**NADH-ubiquinone oxidoreductase chain 5 (Mtnd5), Mus musculus**

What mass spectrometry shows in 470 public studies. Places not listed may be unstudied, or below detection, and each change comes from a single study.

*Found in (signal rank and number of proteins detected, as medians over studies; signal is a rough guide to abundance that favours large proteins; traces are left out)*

heart infarct border zone; no. 320 of 2900 (1 study)
adipose tissue; no. 490 of 6500 (1 study)
brown adipose tissue; no. 400 of 4300 (11 studies, middle half 240 to 800)
medial prefrontal cortex; no. 320 of 2400 (1 study)
dentate gyrus; no. 460 of 4700 (1 study)
cardiomyocytes; no. 300 of 1800 (3 studies, 220 to 1500)
skeletal muscle fibers; no. 290 of 1500 (3 studies, 240 to 300)
heart left ventricle; no. 400 of 2200 (7 studies, 130 to 2800)
heart; no. 530 of 3700 (31 studies, middle half 320 to 890)
gastric epithelial cells; no. 590 of 4400 (1 study)
quadriceps muscle; no. 560 of 3100 (3 studies, 460 to 1200)
primary neurons; no. 1000 of 9200 (1 study)
triceps brachii muscle; no. 520 of 2000 (1 study)
mixed forebrain culture; no. 720 of 3300 (1 study)
left ventricle; no. 880 of 4600 (5 studies, 450 to 1600)
soleus muscle; no. 890 of 4500 (6 studies, 290 to 1200)
gastrocnemius muscle; no. 710 of 2700 (7 studies, 390 to 1800)
kidney cortex; no. 570 of 1700 (1 study)
tibialis anterior muscle; no. 630 of 1900 (4 studies, 380 to 1500)
corpus callosum; no. 1000 of 5100 (2 studies, 760 to 1300)
small intestine epithelium; no. 1000 of 4900 (1 study)
kidney tubules; no. 1200 of 6100 (2 studies, 1100 to 1300)
brainstem; no. 1100 of 5000 (2 studies, 950 to 1200)
kidney; no. 1100 of 5100 (24 studies, middle half 830 to 1900)
superior mesenteric artery; no. 800 of 2400 (1 study)
extensor digitorum longus muscle; no. 970 of 3400 (2 studies, 900 to 1000)
cerebellum; no. 1300 of 6000 (5 studies, 440 to 2700)
right ventricle; no. 1200 of 4600 (3 studies, 740 to 1200)
lymph node fibroblastic reticular cells; no. 910 of 2800 (1 study)
marginal zone B cells; no. 1200 of 4900 (1 study)
spinal cord; no. 1300 of 5300 (2 studies, 1200 to 1300)
splenic marginal zone B cells; no. 1200 of 4900 (1 study)
striatum; no. 1400 of 5700 (5 studies, 810 to 4200)
dorsal root ganglion; no. 1700 of 8800 (2 studies, 1500 to 1900)
cortex; no. 1200 of 4200 (3 studies, 360 to 2400)
skeletal muscle; no. 1100 of 3200 (14 studies, middle half 650 to 1600)
ventral mesencephalon; no. 740 of 1500 (1 study)
aortic root; no. 970 of 2400 (1 study)
intestine; no. 1800 of 8000 (1 study)
glomerulus; no. 1300 of 4000 (3 studies, 1100 to 1600)
muscle; no. 940 of 2200 (2 studies, 280 to 1600)
caudate putamen; no. 770 of 1500 (1 study)
retina; no. 1400 of 4800 (7 studies, 760 to 2200)
hippocampus; no. 1300 of 4200 (33 studies, middle half 1100 to 2000)
medial forebrain bundle; no. 790 of 1500 (1 study)
nucleus accumbens; no. 820 of 1500 (2 studies, 580 to 1100)
olfactory bulb; no. 1100 of 2800 (1 study)
intestinal epithelial cells; no. 1800 of 7300 (1 study)
subcutaneous adipose tissue; no. 2000 of 8700 (1 study)
circle of Willis; no. 1400 of 4000 (1 study)
splenic red pulp macrophages; no. 1700 of 6400 (1 study)
mesangial cells; no. 1300 of 3500 (1 study)
brain; no. 1700 of 5200 (36 studies, middle half 900 to 2400)
spinal cord macrophages; no. 2100 of 8400 (1 study)
cerebral cortex; no. 1600 of 4800 (12 studies, middle half 1000 to 2700)
brain endothelial cells; no. 1500 of 4300 (5 studies, 1300 to 1600)
podocytes; no. 1400 of 3500 (1 study)
back skin dermis; no. 1000 of 1900 (1 study)
cardiac outflow tract; no. 1900 of 6200 (1 study)
osteoclasts; no. 1400 of 3400 (1 study)
thoracic aorta; no. 2200 of 7900 (1 study)
cortico-hippocampal neurons; no. 1500 of 3800 (1 study)
visceral adipose tissue; no. 2400 of 8700 (1 study)
colon; no. 1600 of 3900 (7 studies, 1400 to 5000)
hippocampal neurons; no. 2200 of 7300 (2 studies, 2000 to 2300)
granulosa cells; no. 1500 of 3200 (1 study)
liver; no. 1900 of 5200 (58 studies, middle half 1300 to 2400)
stomach; no. 2300 of 7700 (3 studies, 980 to 3300)
hippocampal CA pyramidal cell layer; no. 1600 of 3800 (1 study)
ear dermis; no. 1200 of 2000 (1 study)
forepaw; no. 1600 of 3500 (1 study)
hippocampal graft (Homo sapiens with Mus musculus); no. 2400 of 7600 (1 study)
thalamus; no. 2000 of 5200 (2 studies, 760 to 3200)
hypothalamus; no. 2100 of 6000 (7 studies, 1000 to 2500)
prostate; no. 1500 of 3100 (2 studies, 1400 to 1700)
submandibular gland; no. 1700 of 3900 (1 study)
glomerular endothelial cells; no. 1800 of 4000 (1 study)
cortical cultures; no. 1800 of 4200 (1 study)
dentate gyrus granule cell layer; no. 1800 of 3700 (1 study)
motor cortex; no. 1300 of 2100 (1 study)
pancreatic islets; no. 2700 of 8400 (3 studies, 2100 to 3100)
gonadal white adipocytes; no. 2500 of 7600 (1 study)
hippocampal slice culture; no. 1200 of 1800 (1 study)
cortical neurons; no. 2200 of 5800 (4 studies, 1000 to 3100)
rectus femoris muscle; no. 1500 of 2700 (1 study)
primary myoblasts; no. 1900 of 4100 (1 study)
back skin; no. 1800 of 3600 (1 study)
small intestine; no. 2300 of 6000 (2 studies, 2100 to 2500)
aorta; no. 1900 of 4200 (2 studies, 1600 to 2300)
cultured microglia; no. 2500 of 7000 (1 study)
intestinal organoids; no. 2200 of 5300 (2 studies, 2100 to 2300)
C2C12 myotubes; no. 1900 of 3800 (3 studies, 1400 to 2100)
pancreas; no. 2600 of 7400 (2 studies, 2600 to 2700)
neural retina; no. 2400 of 6200 (2 studies, 2300 to 2500)
colon epithelial cells; no. 2400 of 5800 (4 studies, 920 to 3900)
lung; no. 2800 of 8200 (6 studies, 1300 to 5400)
epididymal white adipose tissue; no. 2400 of 6100 (2 studies, 2200 to 2700)
microglia; no. 2600 of 7000 (5 studies, 1600 to 3600)
lineage-negative bone marrow cells; no. 2000 of 4000 (1 study)
cortical cultures (Mus musculus with Human alphaherpesvirus 1); no. 2000 of 4100 (1 study)
testis; no. 2600 of 6200 (4 studies, 1800 to 3100)
prefrontal cortex; no. 2500 of 5600 (4 studies, 2100 to 3200)
immortalized bone marrow-derived macrophages; no. 2600 of 6300 (1 study)
muscle stem cells; no. 2700 of 5900 (2 studies, 1900 to 3500)
proximal colon; no. 2700 of 5900 (1 study)
muscle-tendon junction; no. 2000 of 3400 (1 study)
LM3 cells; no. 2700 of 5800 (1 study)
IMG microglial cells; no. 3100 of 7700 (2 studies, 2700 to 3500)
distal colon; no. 2700 of 6000 (1 study)
embryonic fibroblasts; no. 2900 of 6400 (8 studies, middle half 2600 to 3100)
Y1 cells; no. 2100 of 3400 (1 study)
spinal cord neural stem cells; no. 2700 of 5400 (1 study)
liver-recruited macrophages; no. 2500 of 4600 (1 study)
large intestine; no. 3200 of 7300 (1 study)
ileum; no. 3000 of 6100 (1 study)
activated B cells; no. 3400 of 7800 (2 studies, 2600 to 4200)
forebrain; no. 3400 of 7600 (1 study)
alveolar macrophages; no. 2500 of 4000 (1 study)
BV-2 cells; no. 3300 of 7100 (2 studies, 2700 to 4000)
naive CD8+ T cells; no. 2600 of 4300 (1 study)
sperm; no. 2600 of 4200 (3 studies, 1300 to 2900)
T cells; no. 2800 of 5100 (2 studies, 2300 to 3400)
natural killer cells; no. 2700 of 4600 (2 studies, 2600 to 2800)
tendon; no. 2400 of 3600 (1 study)
lung tumor; no. 3100 of 5500 (1 study)
subcutaneous white adipose tissue; no. 3200 of 6100 (3 studies, 2300 to 3500)
preosteoclasts; no. 3100 of 5600 (1 study)
peritoneal macrophages; no. 3500 of 6800 (1 study)
J774A.1 cells; no. 3200 of 5900 (1 study)
hepatocytes; no. 3500 of 7100 (2 studies, 2500 to 4600)
spleen; no. 3700 of 7800 (8 studies, middle half 2600 to 4300)
colon (Mus musculus with Citrobacter rodentium); no. 2900 of 4700 (1 study)
neuroblastoma tumor; no. 3900 of 8200 (2 studies, 3600 to 4100)
sublingual gland; no. 2700 of 3900 (1 study)
embryo head; no. 3700 of 7400 (1 study)
iKras PDAC cells; no. 3100 of 5100 (1 study)
ovary; no. 3600 of 6900 (2 studies, 3200 to 4000)
bEnd.3 cells; no. 3200 of 5300 (2 studies)
liver endothelial cells; no. 2800 of 4100 (1 study)
spleen B cells; no. 3400 of 5900 (2 studies, 3200 to 3500)
AML cells; no. 3300 of 5600 (1 study)
oocytes; no. 3100 of 4800 (2 studies, 2700 to 3400)
colon epithelium (Mus musculus with Citrobacter rodentium); no. 3500 of 6300 (1 study)
diaphragm; no. 3500 of 6100 (1 study)
CD4+ T cells; no. 3600 of 6500 (4 studies, 2200 to 5100)
gonadal adipose tissue; no. 3600 of 6400 (1 study)
CD8+ T cells; no. 3700 of 6800 (6 studies, 2300 to 4700)
immortalized macrophages; no. 3200 of 4900 (1 study)
hematopoietic progenitor cells; no. 3700 of 6600 (1 study)
sciatic nerve; no. 3800 of 6700 (2 studies, 3700 to 3900)
paw skin; no. 3900 of 6900 (2 studies, 3500 to 4300)
spinal cord stem cell cultures; no. 4100 of 7700 (1 study)
blood progenitor cells; no. 4200 of 8300 (1 study)
MIN6 cells; no. 3500 of 5600 (2 studies, 1800 to 5300)
RAW264.7 cells; no. 3500 of 5500 (2 studies, 3100 to 4000)
neocortex; no. 3500 of 5100 (1 study)
round spermatids; no. 4100 of 7000 (1 study)
astrocytes; no. 4000 of 6200 (1 study)
B cells; no. 4000 of 6000 (1 study)
thymus; no. 4600 of 7800 (3 studies, 2200 to 4600)
embryonic stem cells; no. 4500 of 6800 (6 studies, 1900 to 4800)
kidney glomerulus; no. 5100 of 8800 (1 study)
hepatoma cells; no. 5200 of 8600 (1 study)
cytotoxic T cells; no. 4600 of 6600 (1 study)
pluripotent stem cells; no. 4700 of 7000 (1 study)
spermatogonia; no. 4900 of 7300 (1 study)
glomeruli; no. 6300 of 9700 (1 study)

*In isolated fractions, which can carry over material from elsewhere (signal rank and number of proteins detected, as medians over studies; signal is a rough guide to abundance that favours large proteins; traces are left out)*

heart, membranes; no. 120 of 2700 (1 study)
cerebral cortex, synaptosomes; no. 250 of 8100 (1 study)
brain, mitochondria; no. 130 of 1900 (1 study)
heart, integral membranes; no. 120 of 1100 (1 study)
testis, extracellular vesicles; no. 96 of 500 (1 study)
heart, mitochondria; no. 190 of 1300 (5 studies, 93 to 300)
skeletal muscle, integral membranes; no. 180 of 1100 (1 study)
striatum, synaptosomes; no. 550 of 7800 (1 study)
kidney tubular epithelial cells, mitochondria; no. 230 of 1400 (1 study)
brain, membranes; no. 420 of 3900 (3 studies, 270 to 590)
brown adipose tissue, mitochondria; no. 280 of 1300 (4 studies, 180 to 1200)
retina, membranes; no. 270 of 1100 (1 study)
kidney, extracted fraction; no. 400 of 2300 (1 study)
skeletal muscle, mitochondria; no. 290 of 1000 (1 study)
kidney, integral membranes; no. 380 of 1700 (1 study)
neocortex, 80S ribosomes; no. 450 of 2200 (1 study)
frontal cortex, synaptosomes; no. 500 of 2800 (1 study)
cortical neuron soma, soma; no. 730 of 5800 (1 study)
spleen, integral membranes; no. 480 of 2200 (1 study)
urinary bladder, integral membranes; no. 480 of 1800 (1 study)
striatum, synaptic membranes; no. 590 of 2700 (2 studies, 500 to 680)
cortical neuron neurites, neurites; no. 770 of 4500 (1 study)
striatum synaptosomes, synaptosomes; no. 630 of 2500 (1 study)
hippocampus, synaptosomes; no. 710 of 3100 (3 studies, 270 to 900)
brain and spinal cord, myelin; no. 860 of 4400 (1 study)
synaptosomes; no. 750 of 3000 (1 study)
cerebral cortex, cytosol; no. 1300 of 8200 (1 study)
liver, cytoplasm; no. 1200 of 6600 (1 study)
brain, synaptic vesicles; no. 850 of 3100 (1 study)
liver, membranes; no. 930 of 3500 (1 study)
heart left ventricle, soluble fraction; no. 1100 of 3800 (1 study)
embryonic stem cells, nucleus; no. 1500 of 6700 (1 study)
bone marrow, membranes; no. 2100 of 8500 (1 study)

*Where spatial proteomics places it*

mitochondrion; cortical neurons, liver, E14TG2a cells, RAW264.7 cells

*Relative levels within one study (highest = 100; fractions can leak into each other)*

kidney 100, thymus 20, spleen 20
kidney 100, brain 66, liver 46
heart 100, brain 43, skeletal muscle 33, stomach 33, down to lung 7
dorsal spinal cord 100, dorsal root ganglion 53, paw skin 16, sciatic nerve 14
fractions of 4T1 cells: motile vesicles 100, 2800 g pellet 55, blebbisomes 48, large extracellular vesicles 11, down to small extracellular vesicles 6

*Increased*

Myc knockout vs control — splenic follicular B cells from mice, sorted and activated in culture with anti-IgM and IL-4 for 24 h — 1.7x (n=3)
quizartinib (24 h) vs untreated — mouse Ba/F3 cells expressing FLT3-ITD with the insertion in the juxtamembrane domain — 2.1x (n=4)
leukemia with heterozygous mutant IL7R vs control pro/pre-B cells — sorted CD45-intermediate B220-intermediate IgM-negative pro- and pre-B cell precursors from bone marrow of mice — 1.8x (n=3)
4 weeks vs 1 week of age — brain of C57BL/6J mice — 2.2x (n=9)
Zbed6 knockout vs wild type — C2C12 mouse myoblast cells — 2.7x
CD3/CD28 activation for 24 h vs non-stimulated, empty vector — primary CD4+ T cells from mice transduced with an empty vector — 1.5x (n=4)
CD3/CD28 activation for 48 h vs non-stimulated, empty vector — primary CD4+ T cells from mice transduced with an empty vector — 1.6x (n=4)
CYLD-deficient vs wild-type, day 4 of reprogramming — mouse embryonic fibroblasts and early iPSC colonies during reprogramming with Yamanaka factors — 4.4x (n=3)
96 h vs 0 h — mouse embryonic stem cell-derived gastruloids — 1.9x (n=3)
120 h vs 0 h — mouse embryonic stem cell-derived gastruloids — 2.2x (n=3)
differentiated enterocyte-like state (Wnt inhibition with IWP-2) vs crypt-like state (Wnt stimulation with CHIR99021) — mini-gut organoids grown from mouse Lgr5+ intestinal stem cells in Matrigel — 1.6x (n=3)
differentiated (Wnt inhibition, IWP-2) vs crypt-like (Wnt stimulation, CHIR99021) — mini-gut organoids grown in Matrigel from mouse Lgr5+ intestinal stem cells — 1.6x (n=3)
4 weeks vs 1 week of age — kidney of C57BL/6J mice — 2.7x (n=10)
cerulein-induced acute pancreatitis vs sham — pancreas of mice — 1.6x (n=6)
zygotene vs leptotene spermatocytes — sorted male germ cells from mouse testis — 2.7x (n=3)
high-fat diet vs control diet — subcutaneous white adipose tissue of adult male C57BL/6 mice — 3.3x (n=6)
cold (5 °C) vs thermoneutral (30 °C), 3 weeks — subcutaneous white adipose tissue of male C57BL/6J mice — 3.3x (n=5)
5% protein vs 20% protein diet, both high-carbohydrate, wild type — white adipose tissue of mice — 2.3x (n=4)

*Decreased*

activated vs naive — primary B cells from mouse lymph nodes — 19x (n=3)
anti-CD40 (40 h) vs naive — B cells purified from lymph nodes of adult C57BL/6 mice — 2.2x (n=3)
anti-CD40 + IL-4 (40 h) vs naive — B cells purified from lymph nodes of adult C57BL/6 mice — 4.3x (n=3)
anti-IgM (40 h) vs naive — B cells purified from lymph nodes of adult C57BL/6 mice — 3.1x (n=3)
anti-IgM + anti-CD40 (40 h) vs naive — B cells purified from lymph nodes of adult C57BL/6 mice — 3.7x (n=3); this study has 2 more such comparisons
LPS (48 h) vs untreated, wild type — bone marrow-derived macrophages from mice — 14x (n=3)
germline Ucp1 knockout vs wild type — brown adipose tissue of adult mice — 2.2x (n=8)
sorafenib vs DMSO — C2C12 mouse myotubes — 2.2x (n=3)
wild-type C. rodentium-attached cells (6 dpi) vs uninfected — EpCAM+ colonic epithelial cells sorted from distal colon of C57BL/6 mice — 2x (n=3)
CRM12 C. rodentium-attached cells (6 dpi) vs uninfected — EpCAM+ colonic epithelial cells sorted from distal colon of C57BL/6 mice — 1.7x (n=3)
Usp30 knockout vs wild type, IL-2 maintained — in vitro activated cytotoxic T lymphocytes from mouse, maintained in IL-2 — 24x (n=4)
Usp30 knockout vs wild type, both restimulated with anti-CD3 for 4.5 h — in vitro activated cytotoxic T lymphocytes from mouse, maintained in IL-2 — 24x (n=4)
Usp30 knockout vs wild type, both restimulated with anti-CD3 for 4.5 h plus cycloheximide — in vitro activated cytotoxic T lymphocytes from mouse, maintained in IL-2 — 9x (n=4)
day 3 vs day 0 of reprogramming, CYLD-deficient — mouse embryonic fibroblasts and early iPSC colonies during reprogramming with Yamanaka factors — 2.4x (n=3)
heterozygous Chchd10 mutant knock-in vs wild type — heart tissue of mice — 3x (n=4)
Tfam knockout vs control — Percoll-purified mitochondria from hearts of mice — 7.8x (n=2)
Mterf4 knockout vs control — Percoll-purified mitochondria from hearts of mice — quantified only in Mterf4 control (n=4)
Lrpprc knockout vs control at 7 weeks of age — Percoll-purified mitochondria from hearts of mice — 1.6x (n=4)
AAV wild-type Rbm20 vs PBS, in wild-type mice — hearts of mice — 1.9x (n=4)
Rbm20-R636Q homozygous (DCM) vs wild type, both given PBS — hearts of mice — 1.7x (n=4)
Rbm20 P635L knock-in vs wild type — NP-40 soluble fraction of left ventricles of 14-17 week old mice — 1.5x (n=6)
Rbm20 R636Q knock-in vs wild type — NP-40 soluble fraction of left ventricles of 14-17 week old mice — 1.6x (n=6)
cardiomyocyte Rhot1/2 knockout vs control, at 4 weeks of age — left ventricular heart tissue of mice with cardiomyocyte-selective Rhot1/2 deletion or controls — 1.7x (n=6)
LPS (24 h) vs untreated, in wild type cells — immortalized adult-derived mouse microglial (IMG) cells — 1.6x (n=3)
LPS (6 h) vs untreated, in MARCKS knockout cells — immortalized mouse macrophages with CRISPR MARCKS knockout — 1.7x (n=3)
LPS (24 h) vs untreated, in MARCKS knockout cells — immortalized mouse macrophages with CRISPR MARCKS knockout — 2.6x (n=3)
unilateral ureteral obstruction vs sham operation — kidney of adult mice — 5.2x (n=5)
high-fat diet, L-NAME and chronic hypoxia vs standard chow diet — left ventricle of adult mice — 1.7x (n=5)
IMT vs vehicle, both on a chow diet — liver tissue of adult male C57BL/6N mice on a chow diet — 3.8x (n=3)
high-fat diet alternating with ketogenic diet vs high-fat diet alone — liver of adult male C57BL/6J mice — 1.7x (n=2)
liver-specific Lonp1 knockout vs wild type — liver of mice — 2.5x (n=3)
hepatocyte-specific Atg7 knockout vs control — cytoplasmic fraction of livers from 3-month-old C57BL/6 mice — 1.6x
Pkp2 conditional knockout vs control — right ventricle of mice — 1.8x (n=5)
homozygous R349P desmin knock-in vs wild type, type I fibers — laser-microdissected type I fibers of soleus and tibialis anterior muscle from mice — quantified only in WT type I (n=3)
PolgA mtDNA mutator vs wild type, both sedentary — striatum of 30-week-old male mice — 1.3x (n=4)

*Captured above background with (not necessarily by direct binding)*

Nb381-DBF (GRID2-targeted) vs MBF-COOH photosensitizer — biotin-labeled proteins enriched from mouse cerebellum after in vivo photo-proximity labeling with labeling reagent 2 — 2.5x (n=2)
FLAG-MTFP1 pull-down vs wild type control pull-down — anti-FLAG pull-downs from hearts of adult mice — quantified only in FLAG-MTFP1 (n=4)
photocatalyst CAT-S labeling vs no-catalyst control — streptavidin pull-downs of mitochondrial proximity-labeled proteins from dissociated kidney cells of healthy C57BL/6 mice — 2.1x (n=3)

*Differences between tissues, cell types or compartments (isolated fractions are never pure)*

MoVes vs small EVs — extracellular vesicles from mouse 4T1 breast cancer cells — 18x higher (n=3)
MoVes vs large EVs — extracellular vesicles from mouse 4T1 breast cancer cells — 7.9x higher (n=3)
isolated brain endothelial cells vs full brain tissue — Mus musculus — 3.3x lower (n=4)
dorsal spinal cord vs dorsal root ganglia — Mus musculus — 1.9x higher (n=6)
kidney vs brain — Mus musculus — 1.5x higher (n=2)
kidney vs liver, ZT7 — Mus musculus nuclear extract — 2.4x higher (n=3)
lobule layer 8 vs lobule layer 1 — hepatocytes sorted by CD73 and E-cadherin from mouse liver — 1.6x higher (n=5)
liver vs brain — Mus musculus — 1.4x lower (n=2)
outer nuclear layer vs photoreceptor segments, in control mice — Mus musculus — 4.7x lower (n=6)